**PF3D7_1437700 Succinyl-CoA ligase, putative, Plasmodium falciparum**

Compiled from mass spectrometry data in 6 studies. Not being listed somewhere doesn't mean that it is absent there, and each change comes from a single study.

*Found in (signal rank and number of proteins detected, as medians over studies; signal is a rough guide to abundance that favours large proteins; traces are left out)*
gametocytes [#560 of 4300 (1 study)]
stage V gametocytes [#460 of 2300 (1 study)]
cultured cells (Plasmodium falciparum with Homo sapiens) [#630 of 2500 (1 study)]
cultured cells [#850 of 3800 (2 studies, 340 to 1400)]
asexual blood stage (Plasmodium falciparum with Homo sapiens) [#1400 of 5900 (1 study)]

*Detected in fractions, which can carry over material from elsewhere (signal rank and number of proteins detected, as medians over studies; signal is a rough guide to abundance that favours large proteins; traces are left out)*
gametocytes, 35-45% sucrose fraction [#410 of 1700 (1 study)]
gametocytes, 45-60% sucrose fraction [#480 of 1700 (1 study)]

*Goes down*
Plasmodium falciparum parasites in cultured human red blood cells, whole cell lysate; GID2 knockout vs wild type: 1.8-fold (n=5)
Plasmodium falciparum gametocytes in cultured human red blood cells; GD1 knockout vs wild type, day 5: 1.6-fold (n=5)
Plasmodium falciparum IGP2 gametocytes in cultured human red blood cells; DPL deletion vs wild type, day 9: 1.6-fold (n=4)
Plasmodium falciparum IGP2 gametocytes in cultured human red blood cells; DPL deletion vs wild type, day 12: 1.7-fold (n=4)